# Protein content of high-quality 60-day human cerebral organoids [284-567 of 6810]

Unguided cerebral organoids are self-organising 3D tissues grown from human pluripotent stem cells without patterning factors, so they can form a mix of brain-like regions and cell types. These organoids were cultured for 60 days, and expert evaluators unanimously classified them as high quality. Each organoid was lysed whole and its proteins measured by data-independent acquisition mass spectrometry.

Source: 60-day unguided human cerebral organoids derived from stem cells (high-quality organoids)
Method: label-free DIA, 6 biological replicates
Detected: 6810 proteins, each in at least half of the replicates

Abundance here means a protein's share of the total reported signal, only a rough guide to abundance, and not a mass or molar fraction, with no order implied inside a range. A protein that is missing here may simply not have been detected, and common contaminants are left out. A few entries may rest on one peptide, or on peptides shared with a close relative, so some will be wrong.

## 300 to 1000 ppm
ABRACL [Q9P1F3]
ACIN1 [Q9UKV3]
ACLY [P53396]
ACO2 [Q99798]
ACSL3 [O95573]
ACTA1 [P68133]
ACTN4 [O43707]
ACTR1A [P61163]
ACTR3 [P61158]
ADH5 [P11766]
AK3 [Q9UIJ7]
AKR1B10 [O60218]
AKR7A2 [O43488]
ALDH2 [P05091]
ALDH7A1 [P49419]
ALYREF [Q86V81]
ANK2 [Q01484]
ANP32E [Q9BTT0]
ANXA2 [P07355]
AP2A1 [O95782]
AP2B1 [P63010]
AP2M1 [Q96CW1]
API5 [Q9BZZ5]
ARFIP1 [P53367]
ARL3 [P36405]
ARL6IP5 [O75915]
ARPC2 [O15144]
ARPC4 [P59998]
ATP1A1 [P05023]
ATP1B1 [P05026]
ATP2B1 [P20020]
ATP5F1D [P30049]
ATP5PB [P24539]
BSG [P35613]
C3orf33 [Q6P1S2]
CA2 [P00918]
CALU [O43852]
CARHSP1 [Q9Y2V2]
CBX1 [P83916]
CCT2 [P78371]
CCT4 [P50991]
CCT5 [P48643]
CCT6A [P40227]
CCT7 [Q99832]
CDC37 [Q16543]
CDC42 [P60953]
CDH2 [P19022]
CENPV [Q7Z7K6]
CKAP4 [Q07065]
CLU [P10909]
CNN3 [Q15417]
CNPY2 [Q9Y2B0]
COPZ1 [P61923]
CPNE1 [Q99829]
CRABP2 [P29373]
CRKL [P46109]
CRYZ [Q08257]
CS [O75390]
CTBP1 [Q13363]
CTPS2 [Q9NRF8]
CUTA [O60888]
CYRIB [Q9NUQ9]
DARS1 [P14868]
DBNL [Q9UJU6]
DCTN2 [Q13561]
DDAH2 [O95865]
DDT [P30046]
DDX5 [P17844]
DECR1 [Q16698]
DEK [P35659]
DHFR [P00374]
DHX15 [O43143]
DR1 [Q01658]
DYNC1H1 [Q14204]
DYNLL1 [P63167]
DYNLRB1 [Q9NP97]
ECHS1 [P30084]
EEF1B2 [P24534]
EEF1D [P29692]
EIF1AX [P47813]
EIF2S3 [P41091]
EIF3E [P60228]
EIF4G2 [P78344]
EIF5A [P63241]
ENO2 [P09104]
EPB41 [P11171]
ERP29 [P30040]
ETFA [P13804]
EWSR1 [Q01844]
FASN [P49327]
FKBP2 [P26885]
FKBP3 [Q00688]
FUS [P35637]
GAP43 [P17677]
GLOD4 [Q9HC38]
GLUD1 [P00367]
GMPS [P49915]
GNAI3 [P08754]
GNAS [P63092]
GNB1 [P62873]
GOT2 [P00505]
GSTM2 [P28161]
GTF2I [P78347]
H2AC21 [Q8IUE6]
H2BC20P [Q6DN03]
HACD3 [Q9P035]
HDAC2 [Q92769]
HDGF [P51858]
HDGFL2 [Q7Z4V5]
HMGA1 [P17096]
HMGA2 [P52926]
HMGCS1 [Q01581]
HMGN2 [P05204]
HNRNPA0 [Q13151]
HNRNPL [P14866]
HNRNPLL [Q8WVV9]
HNRNPUL2 [Q1KMD3]
HPRT1 [P00492]
HSP90AA4P [Q58FG1]
HSPA4 [P34932]
HYOU1 [Q9Y4L1]
ILF2 [Q12905]
IMMT [Q16891]
INA [Q16352]
IPO5 [O00410]
KIF5B [P33176]
LASP1 [Q14847]
LGALS3BP [Q08380]
LRPPRC [P42704]
LRRC47 [Q8N1G4]
LSM4 [Q9Y4Z0]
LZTFL1 [Q9NQ48]
MACROH2A2 [Q9P0M6]
MAGED2 [Q9UNF1]
MAP2 [P11137]
MAP4 [P27816]
MAPK1 [P28482]
MARCKSL1 [P49006]
MATR3 [P43243]
MCM3 [P25205]
MCM5 [P33992]
MCM7 [P33993]
MEST [Q5EB52]
MGST3 [O14880]
MSH2 [P43246]
MT-CO2 [P00403]
MYEF2 [Q9P2K5]
MYH9 [P35579]
MYL12B [O14950]
MYO6 [Q9UM54]
NAP1L1 [P55209]
NAP1L4 [Q99733]
NASP [P49321]
NCALD [P61601]
NCAM1 [P13591]
NME2 [P22392]
NOS1 [P29475]
NSFL1C [Q9UNZ2]
NUDT21 [O43809]
NUDT5 [Q9UKK9]
NUMA1 [Q14980]
OTUB1 [Q96FW1]
OXSR1 [O95747]
PA2G4 [Q9UQ80]
PALM [O75781]
PARK7 [Q99497]
PCBP2 [Q15366]
PCYOX1 [Q9UHG3]
PDAP1 [Q13442]
PDHA1 [P08559]
PFKL [P17858]
PFKM [P08237]
PLEKHA2 [Q9HB19]
POTEF [A5A3E0]
PPA1 [Q15181]
PPP2CB [P62714]
PPP2R1A [P30153]
PRDX2 [P32119]
PRDX4 [Q13162]
PRKDC [P78527]
PRPF19 [Q9UMS4]
PRXL2A [Q9BRX8]
PSAP [P07602]
PSIP1 [O75475]
PSMA1 [P25786]
PSMA4 [P25789]
PSMA5 [P28066]
PSMA6 [P60900]
PSMA7 [O14818]
PSMB1 [P20618]
PSMB2 [P49721]
PSMB3 [P49720]
PSMB4 [P28070]
PSMC2 [P35998]
PSMC5 [P62195]
PSMC6 [P62333]
PSMD13 [Q9UNM6]
PSMD3 [O43242]
PSMD6 [Q15008]
PSPC1 [Q8WXF1]
PTBP1 [P26599]
PTBP2 [Q9UKA9]
PTGES3 [Q15185]
PTMA [P06454]
PYGB [P11216]
RAB5A [P20339]
RAB6A [P20340]
RACK1 [P63244]
RANBP1 [P43487]
RBM8A [Q9Y5S9]
RBMX [P38159]
RDX [P35241]
RPL10 [P27635]
RPL10A [P62906]
RPL13 [P26373]
RPL15 [P61313]
RPL17 [P18621]
RPL18 [Q07020]
RPL23A [P62750]
RPL24 [P83731]
RPL27 [P61353]
RPL34 [P49207]
RPL36 [Q9Y3U8]
RPL6 [Q02878]
RPLP2 [P05387]
RPN2 [P04844]
RPS12 [P25398]
RPS13 [P62277]
RPS16 [P62249]
RPS19 [P39019]
RPS2 [P15880]
RPS20 [P60866]
RPS21 [P63220]
RPS24 [P62847]
RPS4X [P62701]
RPS6 [P62753]
RTCB [Q9Y3I0]
RTRAF [Q9Y224]
RUVBL1 [Q9Y265]
SAE1 [Q9UBE0]
SARS1 [P49591]
SCAF8 [Q9UPN6]
SCP2 [P22307]
SEC23A [Q15436]
SELENBP1 [Q13228]
SEPTIN2 [Q15019]
SERBP1 [Q8NC51]
SKP1 [P63208]
SLC25A4 [P12235]
SMS [P52788]
SPTAN1 [Q13813]
SRP14 [P37108]
SRSF4 [Q08170]
SRSF7 [Q16629]
SSRP1 [Q08945]
STOML2 [Q9UJZ1]
STRBP [Q96SI9]
SUB1 [P53999]
SUPT16H [Q9Y5B9]
TALDO1 [P37837]
TARDBP [Q13148]
TCP1 [P17987]
TEX2 [Q8IWB9]
THRAP3 [Q9Y2W1]
TMED9 [Q9BVK6]
TOP1 [P11387]
TOP2B [Q02880]
TPBG [Q13641]
TRA2B [P62995]
TUBA4A [P68366]
TUBAL3 [A6NHL2]
TUBB1 [Q9H4B7]
TUBB4B [P68371]
TUFM [P49411]
TXN [P10599]
UBA2 [Q9UBT2]
UBE2I [P63279]
UGGT1 [Q9NYU2]
VAPA [Q9P0L0]
VTA1 [Q9NP79]
XPO1 [O14980]
YWHAB [P31946]
ZC3H3 [Q8IXZ2]
ZC3H6 [P61129]